## LPU83_0256 Putative peptide ABtransporter, substrate-binding protein, Rhizobium favelukesii

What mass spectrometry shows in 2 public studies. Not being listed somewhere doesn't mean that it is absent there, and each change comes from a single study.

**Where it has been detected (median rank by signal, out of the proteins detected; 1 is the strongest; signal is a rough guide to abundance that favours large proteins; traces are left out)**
  cultured cells: #380 of 3300 (1 study)

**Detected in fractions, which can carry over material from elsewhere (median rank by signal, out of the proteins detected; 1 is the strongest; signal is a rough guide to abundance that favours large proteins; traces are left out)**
  cultured cells, culture medium: #79 of 1000 (1 study)
  cultured cells, cytosol: #150 of 1800 (1 study)
  cultured cells, membranes: #300 of 2800 (1 study)